PHB1 Prohibitin in Sus scrofa [F2Z543]

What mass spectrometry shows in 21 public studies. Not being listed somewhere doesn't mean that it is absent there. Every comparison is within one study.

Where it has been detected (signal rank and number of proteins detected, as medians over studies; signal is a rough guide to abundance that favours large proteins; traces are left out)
  pancreatic ductal organoids [#130 of 8300 (1 study)]
  caudate nucleus [#170 of 5100 (1 study)]
  anterior pituitary cells [#240 of 6400 (1 study)]
  granulosa cells [#180 of 3100 (1 study)]
  heart [#190 of 2400 (1 study)]
  cerebral cortex [#280 of 4600 (1 study)]
  longissimus dorsi muscle [#310 of 5100 (1 study)]
  heart [#180 of 1400 (1 study)]
  pancreas [#390 of 6500 (2 studies, 370 to 410)]
  heart left ventricle [#310 of 2400 (2 studies, 290 to 340)]
  lung [#430 of 4200 (2 studies, 310 to 550)]
  airway leukocytes [#350 of 2400 (1 study)]
  vocal fold [#290 of 1600 (1 study)]
  liver [#330 of 1900 (1 study)]
  small intestine submucosa [#300 of 1300 (1 study)]
  lung lower lobe [#480 of 3200 (1 study)]
  lung upper lobe [#470 of 2900 (1 study)]
  skeletal muscle [#420 of 1900 (2 studies)]
  jejunum (Sus scrofa domesticus with Porcine epidemic diarrhea virus) [#450 of 1300 (1 study)]
  jejunum [#480 of 1300 (1 study)]
  fermented sausage (Sus scrofa with Lactococcus lactis) [#1000 of 1900 (1 study)]

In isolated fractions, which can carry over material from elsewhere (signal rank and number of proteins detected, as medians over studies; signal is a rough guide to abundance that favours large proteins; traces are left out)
  gastric parietal cells, tubulovesicles [#310 of 2400 (1 study)]
  gastric parietal cells, stimulation-associated vesicles [#320 of 2400 (1 study)]
  liver, microsomes [#450 of 1800 (1 study)]